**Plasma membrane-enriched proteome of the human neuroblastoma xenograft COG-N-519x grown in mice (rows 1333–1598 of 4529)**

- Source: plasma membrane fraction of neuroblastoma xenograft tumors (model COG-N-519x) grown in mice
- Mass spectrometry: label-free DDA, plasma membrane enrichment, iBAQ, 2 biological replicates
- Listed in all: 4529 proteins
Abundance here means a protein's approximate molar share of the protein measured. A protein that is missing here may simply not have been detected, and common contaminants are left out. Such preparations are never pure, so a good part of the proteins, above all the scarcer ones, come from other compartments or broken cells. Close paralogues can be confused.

| rank | gene | name | amount (ppm) | detected in |
| --- | --- | --- | --- | --- |
| 1333 | PDCD10 | Programmed cell death protein 10 | 71 | 2/2 |
| 1334 | SNRNP200 | U5 small nuclear ribonucleoprotein 200 kDa helicase | 71 | 2/2 |
| 1335 | EFNB3 | Ephrin-B3 | 71 | 2/2 |
| 1336 | AP1B1 | AP-1 complex subunit beta-1 | 71 | 2/2 |
| 1337 | TMEM120B | Transmembrane protein 120B | 71 | 2/2 |
| 1338 | SCRIB | Protein scribble homolog | 71 | 2/2 |
| 1339 | RAB39A | Ras-related protein Rab-39A | 71 | 2/2 |
| 1340 | GRHPR | Glyoxylate reductase/hydroxypyruvate reductase | 70 | 2/2 |
| 1341 | SRC | Proto-oncogene tyrosine-protein kinase Src | 70 | 2/2 |
| 1342 | STX1B | Syntaxin-1B | 70 | 2/2 |
| 1343 | RAB33B | Ras-related protein Rab-33B | 70 | 2/2 |
| 1344 | EMILIN1 | EMILIN-1 | 70 | 2/2 |
| 1345 | MBLAC2 | Acyl-coenzyme A thioesterase MBLAC2 | 70 | 2/2 |
| 1346 | PFKP | ATP-dependent 6-phosphofructokinase, platelet type | 70 | 2/2 |
| 1347 | EIF4EBP2 | Eukaryotic translation initiation factor 4E-binding protein 2 | 70 | 2/2 |
| 1348 | SF3B5 | Splicing factor 3B subunit 5 | 70 | 2/2 |
| 1349 | MXRA8 | Matrix remodeling-associated protein 8 | 70 | 2/2 |
| 1350 | CTPS1 | CTP synthase 1 | 70 | 2/2 |
| 1351 | ALG8 | Dolichyl pyrophosphate Glc1Man9GlcNAc2 alpha-1,3-glucosyltransferase | 70 | 2/2 |
| 1352 | SNAPIN | SNARE-associated protein Snapin | 70 | 2/2 |
| 1353 | YME1L1 | ATP-dependent zinc metalloprotease YME1L1 | 69 | 2/2 |
| 1354 | NUMA1 | Nuclear mitotic apparatus protein 1 | 69 | 2/2 |
| 1355 | OCIAD2 | OCIA domain-containing protein 2 | 69 | 2/2 |
| 1356 | EPRS1 | Bifunctional glutamate/proline--tRNA ligase | 69 | 2/2 |
| 1357 | ARL3 | ADP-ribosylation factor-like protein 3 | 69 | 2/2 |
| 1358 | PPME1 | Protein phosphatase methylesterase 1 | 69 | 2/2 |
| 1359 | STXBP4 | Syntaxin-binding protein 4 | 69 | 1/2 |
| 1360 | MRPL49 | Large ribosomal subunit protein mL49 | 69 | 2/2 |
| 1361 | CCNY | Cyclin-Y | 69 | 2/2 |
| 1362 | SRSF2/SRSF8 | Serine/arginine-rich splicing factor 2 | 68 | 2/2 |
| 1363 | GLUD1/GLUD2 | Glutamate dehydrogenase 1, mitochondrial | 68 | 2/2 |
| 1364 | TMEM50A | Transmembrane protein 50A | 68 | 2/2 |
| 1365 | LAMP2 | Lysosome-associated membrane glycoprotein 2 | 68 | 2/2 |
| 1366 | SERINC1 | Serine incorporator 1 | 68 | 2/2 |
| 1367 | NUDT21 | Cleavage and polyadenylation specificity factor subunit 5 | 68 | 2/2 |
| 1368 | SLC5A6 | Sodium-dependent multivitamin transporter | 67 | 2/2 |
| 1369 | ARL8A | ADP-ribosylation factor-like protein 8A | 67 | 2/2 |
| 1370 | ALG5 | Dolichyl-phosphate beta-glucosyltransferase | 67 | 2/2 |
| 1371 | TBL2 | Transducin beta-like protein 2 | 67 | 2/2 |
| 1372 | COPS4 | COP9 signalosome complex subunit 4 | 67 | 2/2 |
| 1373 | SEC16A | Protein transport protein Sec16A | 67 | 2/2 |
| 1374 | NUP35 | Nucleoporin NUP35 | 67 | 2/2 |
| 1375 | SRSF5 | Serine/arginine-rich splicing factor 5 | 67 | 2/2 |
| 1376 | UBTF | Nucleolar transcription factor 1 | 66 | 2/2 |
| 1377 | TRABD | TraB domain-containing protein | 66 | 2/2 |
| 1378 | RARS1 | Arginine--tRNA ligase, cytoplasmic | 66 | 2/2 |
| 1379 | RAB3C | Ras-related protein Rab-3C | 66 | 2/2 |
| 1380 | SLC16A10 | Monocarboxylate transporter 10 | 66 | 2/2 |
| 1381 | SF3B3 | Splicing factor 3B subunit 3 | 66 | 2/2 |
| 1382 | MRPL53 | Large ribosomal subunit protein mL53 | 66 | 2/2 |
| 1383 | FYN | Tyrosine-protein kinase Fyn | 66 | 2/2 |
| 1384 | TIMP2 | Metalloproteinase inhibitor 2 | 66 | 2/2 |
| 1385 | TENM3 | Teneurin-3 | 66 | 2/2 |
| 1386 | AKAP12 | A-kinase anchor protein 12 | 66 | 2/2 |
| 1387 | TPI1 | Triosephosphate isomerase | 65 | 2/2 |
| 1388 | ATG3 | Ubiquitin-like-conjugating enzyme ATG3 | 65 | 2/2 |
| 1389 | RSPRY1 | RING finger and SPRY domain-containing protein 1 | 65 | 2/2 |
| 1390 | HSP90AB4P | Putative heat shock protein HSP 90-beta 4 | 65 | 2/2 |
| 1391 | TBCB | Tubulin-folding cofactor B | 65 | 2/2 |
| 1392 | NAMPT | Nicotinamide phosphoribosyltransferase | 65 | 2/2 |
| 1393 | PPP1R14B | Protein phosphatase 1 regulatory subunit 14B | 65 | 2/2 |
| 1394 | SUPT16H | FACT complex subunit SPT16 | 64 | 2/2 |
| 1395 | DNM2 | Dynamin-2 | 64 | 2/2 |
| 1396 | ARPC2 | Actin-related protein 2/3 complex subunit 2 | 64 | 2/2 |
| 1397 | ADSL | Adenylosuccinate lyase | 64 | 2/2 |
| 1398 | ATAD3B | ATPase family AAA domain-containing protein 3B | 64 | 2/2 |
| 1399 | CYRIB | CYFIP-related Rac1 interactor B | 64 | 2/2 |
| 1400 | PPDPF | Pancreatic progenitor cell differentiation and proliferation factor | 64 | 2/2 |
| 1401 | DNAJC9 | DnaJ homolog subfamily C member 9 | 64 | 2/2 |
| 1402 | ALG3 | Dol-P-Man:Man(5)GlcNAc(2)-PP-Dol alpha-1,3-mannosyltransferase | 64 | 2/2 |
| 1403 | USP5 | Ubiquitin carboxyl-terminal hydrolase 5 | 64 | 2/2 |
| 1404 | API5 | Apoptosis inhibitor 5 | 64 | 2/2 |
| 1405 | NDFIP1 | NEDD4 family-interacting protein 1 | 64 | 2/2 |
| 1406 | P4HA1 | Prolyl 4-hydroxylase subunit alpha-1 | 64 | 2/2 |
| 1407 | UBXN1 | UBX domain-containing protein 1 | 63 | 2/2 |
| 1408 | ACTN1 | Alpha-actinin-1 | 63 | 2/2 |
| 1409 | UBE2E3 | Ubiquitin-conjugating enzyme E2 E3 | 63 | 2/2 |
| 1410 | CNP | 2',3'-cyclic-nucleotide 3'-phosphodiesterase | 63 | 2/2 |
| 1411 | CD320 | CD320 antigen | 63 | 2/2 |
| 1412 | STRAP | Serine-threonine kinase receptor-associated protein | 63 | 2/2 |
| 1413 | MCM4 | DNA replication licensing factor MCM4 | 63 | 2/2 |
| 1414 | SLC16A3 | Monocarboxylate transporter 4 | 63 | 2/2 |
| 1415 | ACAT2 | Acetyl-CoA acetyltransferase, cytosolic | 63 | 2/2 |
| 1416 | EIF3C/EIF3CL | Eukaryotic translation initiation factor 3 subunit C | 63 | 2/2 |
| 1417 | SPRED2 | Sprouty-related, EVH1 domain-containing protein 2 | 63 | 2/2 |
| 1418 | FAM171A2 | Protein FAM171A2 | 62 | 2/2 |
| 1419 | MRPL42 | Large ribosomal subunit protein mL42 | 62 | 2/2 |
| 1420 | PSMB6 | Proteasome subunit beta type-6 | 62 | 2/2 |
| 1421 | STX5 | Syntaxin-5 | 62 | 2/2 |
| 1422 | ACTR1A | Alpha-centractin | 62 | 2/2 |
| 1423 | UBA52/UBB/UBC | Ubiquitin-ribosomal protein eL40 fusion protein | 62 | 1/2 |
| 1424 | PIGX | GPI alpha-1,4-mannosyltransferase I, stabilizing subunit | 62 | 2/2 |
| 1425 | SNX12 | Sorting nexin-12 | 62 | 2/2 |
| 1426 | MOB4 | MOB-like protein phocein | 62 | 2/2 |
| 1427 | DNAJA2 | DnaJ homolog subfamily A member 2 | 62 | 2/2 |
| 1428 | LPCAT1 | Lysophosphatidylcholine acyltransferase 1 | 62 | 2/2 |
| 1429 | EMC4 | ER membrane protein complex subunit 4 | 62 | 2/2 |
| 1430 | ATP6V0A2 | V-type proton ATPase 116 kDa subunit a 2 | 62 | 2/2 |
| 1431 | NUDT5 | ADP-sugar pyrophosphatase | 61 | 2/2 |
| 1432 | TOR1B | Torsin-1B | 61 | 2/2 |
| 1433 | SLC7A6 | Y+L amino acid transporter 2 | 61 | 2/2 |
| 1434 | MCM6 | DNA replication licensing factor MCM6 | 61 | 2/2 |
| 1435 | SCCPDH | Saccharopine dehydrogenase-like oxidoreductase | 61 | 2/2 |
| 1436 | PSMD6 | 26S proteasome non-ATPase regulatory subunit 6 | 61 | 2/2 |
| 1437 | UBQLN2 | Ubiquilin-2 | 61 | 2/2 |
| 1438 | ATG9A | Autophagy-related protein 9A | 61 | 2/2 |
| 1439 | SCARB1 | Scavenger receptor class B member 1 | 61 | 2/2 |
| 1440 | NUCKS1 | Nuclear ubiquitous casein and cyclin-dependent kinase substrate 1 | 61 | 2/2 |
| 1441 | GABARAPL2 | Gamma-aminobutyric acid receptor-associated protein-like 2 | 61 | 2/2 |
| 1442 | CPSF6 | Cleavage and polyadenylation specificity factor subunit 6 | 61 | 2/2 |
| 1443 | SORD | Sorbitol dehydrogenase | 61 | 2/2 |
| 1444 | NHP2 | H/ACA ribonucleoprotein complex subunit 2 | 61 | 2/2 |
| 1445 | CHCHD4 | Mitochondrial intermembrane space import and assembly protein 40 | 61 | 2/2 |
| 1446 | LMNB2 | Lamin-B2 | 61 | 2/2 |
| 1447 | FBLL1 | RNA 2'-O-methyltransferase FBLL1 | 61 | 2/2 |
| 1448 | RABIF | Guanine nucleotide exchange factor MSS4 | 61 | 2/2 |
| 1449 | RDH14 | Retinol dehydrogenase 14 | 60 | 2/2 |
| 1450 | LRP1 | Prolow-density lipoprotein receptor-related protein 1 | 60 | 2/2 |
| 1451 | GATD3 | Glutamine amidotransferase-like class 1 domain-containing protein 3, mitochondrial | 60 | 2/2 |
| 1452 | GALNT16 | Polypeptide N-acetylgalactosaminyltransferase 16 | 60 | 2/2 |
| 1453 | CIRBP | Cold-inducible RNA-binding protein | 60 | 2/2 |
| 1454 | SCD | Stearoyl-CoA desaturase | 60 | 2/2 |
| 1455 | GET4 | Golgi to ER traffic protein 4 homolog | 60 | 2/2 |
| 1456 | IST1 | IST1 homolog | 60 | 2/2 |
| 1457 | USP30 | Ubiquitin carboxyl-terminal hydrolase 30 | 60 | 2/2 |
| 1458 | CKAP5 | Cytoskeleton-associated protein 5 | 60 | 2/2 |
| 1459 | ARPC5L | Actin-related protein 2/3 complex subunit 5-like protein | 60 | 2/2 |
| 1460 | ACAD9 | Complex I assembly factor ACAD9, mitochondrial | 60 | 2/2 |
| 1461 | COX7A2L | Cytochrome c oxidase subunit 7A2-like, mitochondrial | 60 | 2/2 |
| 1462 | GOLT1B | Vesicle transport protein GOT1B | 59 | 2/2 |
| 1463 | NAPG | Gamma-soluble NSF attachment protein | 59 | 2/2 |
| 1464 | BTF3 | Transcription factor BTF3 | 59 | 2/2 |
| 1465 | NOP58 | Nucleolar protein 58 | 59 | 2/2 |
| 1466 | SDF4 | 45 kDa calcium-binding protein | 59 | 2/2 |
| 1467 | MRPL16 | Large ribosomal subunit protein uL16m | 59 | 2/2 |
| 1468 | DDB1 | DNA damage-binding protein 1 | 59 | 2/2 |
| 1469 | ARPC5 | Actin-related protein 2/3 complex subunit 5 | 59 | 2/2 |
| 1470 | PPP1R7 | Protein phosphatase 1 regulatory subunit 7 | 59 | 2/2 |
| 1471 | GGCT | Gamma-glutamylcyclotransferase | 59 | 2/2 |
| 1472 | TDRKH | Tudor and KH domain-containing protein | 59 | 2/2 |
| 1473 | HTRA2 | Serine protease HTRA2, mitochondrial | 59 | 2/2 |
| 1474 | MAPK1 | Mitogen-activated protein kinase 1 | 59 | 2/2 |
| 1475 | TMEM70 | Transmembrane protein 70, mitochondrial | 59 | 2/2 |
| 1476 | BCAT1 | Branched-chain-amino-acid aminotransferase, cytosolic | 58 | 2/2 |
| 1477 | PYGB | Glycogen phosphorylase, brain form | 58 | 2/2 |
| 1478 | PTPRA | Receptor-type tyrosine-protein phosphatase alpha | 58 | 2/2 |
| 1479 | SMARCE1 | SWI/SNF-related matrix-associated actin-dependent regulator of chromatin subfamily E member 1 | 58 | 2/2 |
| 1480 | RFC3 | Replication factor C subunit 3 | 58 | 2/2 |
| 1481 | PABPN1 | Polyadenylate-binding protein 2 | 58 | 2/2 |
| 1482 | GAPVD1 | GTPase-activating protein and VPS9 domain-containing protein 1 | 58 | 2/2 |
| 1483 | STAT3 | Signal transducer and activator of transcription 3 | 58 | 2/2 |
| 1484 | TSPAN15 | Tetraspanin-15 | 58 | 2/2 |
| 1485 | SFXN3 | Sideroflexin-3 | 58 | 2/2 |
| 1486 | PMVK | Phosphomevalonate kinase | 58 | 2/2 |
| 1487 | EIF1AY | Eukaryotic translation initiation factor 1A, Y-chromosomal | 58 | 2/2 |
| 1488 | CCDC51 | Mitochondrial potassium channel | 57 | 2/2 |
| 1489 | DNMT1 | DNA (cytosine-5)-methyltransferase 1 | 57 | 2/2 |
| 1490 | MAP2K1 | Dual specificity mitogen-activated protein kinase kinase 1 | 57 | 2/2 |
| 1491 | GSK3B | Glycogen synthase kinase-3 beta | 57 | 2/2 |
| 1492 | LMNB1 | Lamin-B1 | 57 | 2/2 |
| 1493 | CNNM3 | Metal transporter CNNM3 | 57 | 2/2 |
| 1494 | SPRYD7 | SPRY domain-containing protein 7 | 57 | 2/2 |
| 1495 | UFL1 | E3 UFM1-protein ligase 1 | 57 | 2/2 |
| 1496 | PEDS1 | Plasmanylethanolamine desaturase 1 | 57 | 2/2 |
| 1497 | MOSPD2 | Motile sperm domain-containing protein 2 | 57 | 2/2 |
| 1498 | SLC30A1 | Proton-coupled zinc antiporter SLC30A1 | 57 | 2/2 |
| 1499 | RAB12 | Ras-related protein Rab-12 | 57 | 2/2 |
| 1500 | SSRP1 | FACT complex subunit SSRP1 | 57 | 2/2 |
| 1501 | SRP68 | Signal recognition particle subunit SRP68 | 57 | 2/2 |
| 1502 | KATNAL2 | Katanin p60 ATPase-containing subunit A-like 2 | 57 | 2/2 |
| 1503 | COPS8 | COP9 signalosome complex subunit 8 | 57 | 2/2 |
| 1504 | DDC | Aromatic-L-amino-acid decarboxylase | 57 | 2/2 |
| 1505 | RUSF1 | RUS family member 1 | 57 | 2/2 |
| 1506 | FAM241B | Protein FAM241B | 57 | 1/2 |
| 1507 | VAMP8 | Vesicle-associated membrane protein 8 | 57 | 2/2 |
| 1508 | NLGN4X | Neuroligin-4, X-linked | 57 | 2/2 |
| 1509 | OLA1 | Obg-like ATPase 1 | 57 | 2/2 |
| 1510 | TBCD | Tubulin-specific chaperone D | 57 | 2/2 |
| 1511 | DRG1 | Developmentally-regulated GTP-binding protein 1 | 57 | 2/2 |
| 1512 | RABAC1 | Prenylated Rab acceptor protein 1 | 57 | 2/2 |
| 1513 | NONO | Non-POU domain-containing octamer-binding protein | 56 | 2/2 |
| 1514 | ACP1 | Low molecular weight phosphotyrosine protein phosphatase | 56 | 2/2 |
| 1515 | UBE2G1 | Ubiquitin-conjugating enzyme E2 G1 | 56 | 2/2 |
| 1516 | DDX17 | Probable ATP-dependent RNA helicase DDX17 | 56 | 2/2 |
| 1517 | PAFAH1B1 | Platelet-activating factor acetylhydrolase IB subunit beta | 56 | 2/2 |
| 1518 | EIF3D | Eukaryotic translation initiation factor 3 subunit D | 56 | 2/2 |
| 1519 | CLPTM1 | Putative lipid scramblase CLPTM1 | 56 | 2/2 |
| 1520 | LMBRD1 | Lysosomal cobalamin transport escort protein LMBD1 | 56 | 2/2 |
| 1521 | APLP2 | Amyloid beta precursor like protein 2 | 55 | 2/2 |
| 1522 | RBM8A | RNA-binding protein 8A | 55 | 2/2 |
| 1523 | NUP54 | Nucleoporin p54 | 55 | 2/2 |
| 1524 | ATP2C1 | Calcium-transporting ATPase type 2C member 1 | 55 | 2/2 |
| 1525 | LIMS1 | LIM and senescent cell antigen-like-containing domain protein 1 | 55 | 2/2 |
| 1526 | MCM2 | DNA replication licensing factor MCM2 | 55 | 2/2 |
| 1527 | SLC35E1 | Solute carrier family 35 member E1 | 55 | 2/2 |
| 1528 | RAB5A | Ras-related protein Rab-5A | 55 | 2/2 |
| 1529 | MYDGF | Myeloid-derived growth factor | 55 | 2/2 |
| 1530 | LZTS1 | Leucine zipper putative tumor suppressor 1 | 55 | 2/2 |
| 1531 | MYOF | Myoferlin | 55 | 2/2 |
| 1532 | RTN1 | Reticulon-1 | 55 | 2/2 |
| 1533 | SRSF11 | Serine/arginine-rich splicing factor 11 | 55 | 2/2 |
| 1534 | WARS1 | Tryptophan--tRNA ligase, cytoplasmic | 54 | 2/2 |
| 1535 | TSPAN9 | Tetraspanin-9 | 54 | 2/2 |
| 1536 | ACO2 | Aconitate hydratase, mitochondrial | 54 | 2/2 |
| 1537 | SF3B6 | Splicing factor 3B subunit 6 | 54 | 2/2 |
| 1538 | FLVCR1 | Choline/ethanolamine transporter FLVCR1 | 54 | 2/2 |
| 1539 | BSCL2 | Seipin | 54 | 2/2 |
| 1540 | ERLEC1 | Endoplasmic reticulum lectin 1 | 54 | 2/2 |
| 1541 | NPDC1 | Neural proliferation differentiation and control protein 1 | 54 | 2/2 |
| 1542 | DCHS1 | Protocadherin-16 | 54 | 2/2 |
| 1543 | PLD6 | Mitochondrial cardiolipin hydrolase | 54 | 2/2 |
| 1544 | TXNDC17 | Thioredoxin domain-containing protein 17 | 54 | 2/2 |
| 1545 | IGSF3 | Immunoglobulin superfamily member 3 | 54 | 2/2 |
| 1546 | PAM16 | Mitochondrial import inner membrane translocase subunit TIM16 | 53 | 2/2 |
| 1547 | EFNA5 | Ephrin-A5 | 53 | 2/2 |
| 1548 | DHRS7 | Dehydrogenase/reductase SDR family member 7 | 53 | 2/2 |
| 1549 | PGAP4 | GPI-N-acetylgalactosamine transferase PGAP4 | 53 | 2/2 |
| 1550 | SLC25A12 | Electrogenic aspartate/glutamate antiporter SLC25A12, mitochondrial | 53 | 2/2 |
| 1551 | ENO3 | Beta-enolase | 53 | 2/2 |
| 1552 | MRPL32 | Large ribosomal subunit protein bL32m | 53 | 2/2 |
| 1553 | SEL1L | Protein sel-1 homolog 1 | 53 | 2/2 |
| 1554 | CTNNBL1 | Beta-catenin-like protein 1 | 53 | 2/2 |
| 1555 | HYPK | Huntingtin-interacting protein K | 53 | 2/2 |
| 1556 | ETF1 | Eukaryotic peptide chain release factor subunit 1 | 53 | 2/2 |
| 1557 | ABCD3 | ATP-binding cassette sub-family D member 3 | 53 | 2/2 |
| 1558 | PSMC6 | 26S proteasome regulatory subunit 10B | 53 | 2/2 |
| 1559 | RAB39B | Ras-related protein Rab-39B | 53 | 2/2 |
| 1560 | COL6A1 | Collagen alpha-1(VI) chain | 52 | 2/2 |
| 1561 | ELAVL3 | ELAV-like protein 3 | 52 | 2/2 |
| 1562 | MCOLN1 | Mucolipin-1 | 52 | 2/2 |
| 1563 | PACC1 | Proton-activated chloride channel | 52 | 2/2 |
| 1564 | FAM3C | Protein FAM3C | 52 | 2/2 |
| 1565 | GRAMD4 | GRAM domain-containing protein 4 | 52 | 2/2 |
| 1566 | TMEM178B | Transmembrane protein 178B | 52 | 2/2 |
| 1567 | TNPO3 | Transportin-3 | 52 | 2/2 |
| 1568 | ARHGAP23 | Rho GTPase-activating protein 23 | 52 | 2/2 |
| 1569 | SLC12A2 | Solute carrier family 12 member 2 | 52 | 2/2 |
| 1570 | PSMD14 | 26S proteasome non-ATPase regulatory subunit 14 | 52 | 2/2 |
| 1571 | SNRPD1 | Small nuclear ribonucleoprotein Sm D1 | 52 | 2/2 |
| 1572 | COPS2 | COP9 signalosome complex subunit 2 | 52 | 2/2 |
| 1573 | PXYLP1 | 2-phosphoxylose phosphatase 1 | 52 | 2/2 |
| 1574 | MSN | Moesin | 52 | 2/2 |
| 1575 | ATP7A | Copper-transporting ATPase 1 | 52 | 2/2 |
| 1576 | GTF2I | General transcription factor II-I | 52 | 2/2 |
| 1577 | NPEPPS | Puromycin-sensitive aminopeptidase | 52 | 2/2 |
| 1578 | DDX21 | Nucleolar RNA helicase 2 | 52 | 2/2 |
| 1579 | SPC25 | Kinetochore protein Spc25 | 51 | 2/2 |
| 1580 | KARS1 | Lysine--tRNA ligase | 51 | 2/2 |
| 1581 | PTP4A2 | Protein tyrosine phosphatase type IVA 2 | 51 | 2/2 |
| 1582 | CAPRIN1 | Caprin-1 | 51 | 2/2 |
| 1583 | IGFBP7 | Insulin-like growth factor-binding protein 7 | 51 | 2/2 |
| 1584 | ESD | S-formylglutathione hydrolase | 51 | 2/2 |
| 1585 | CAMLG | Guided entry of tail-anchored proteins factor CAMLG | 51 | 2/2 |
| 1586 | ACTR1B | Beta-centractin | 51 | 2/2 |
| 1587 | EIF3E | Eukaryotic translation initiation factor 3 subunit E | 51 | 2/2 |
| 1588 | KIF5B | Kinesin-1 heavy chain | 51 | 2/2 |
| 1589 | CTTN | Src substrate cortactin | 51 | 2/2 |
| 1590 | MRPL18 | Large ribosomal subunit protein uL18m | 51 | 2/2 |
| 1591 | SNRPC | U1 small nuclear ribonucleoprotein C | 51 | 2/2 |
| 1592 | CSNK2A2 | Casein kinase II subunit alpha' | 51 | 2/2 |
| 1593 | ILK | Scaffold protein ILK | 51 | 2/2 |
| 1594 | INSR | Insulin receptor | 51 | 2/2 |
| 1595 | ORMDL1 | ORM1-like protein 1 | 51 | 2/2 |
| 1596 | FAIM2 | Protein lifeguard 2 | 51 | 1/2 |
| 1597 | TMEM41B | Transmembrane protein 41B | 50 | 2/2 |
| 1598 | PDZD11 | PDZ domain-containing protein 11 | 50 | 2/2 |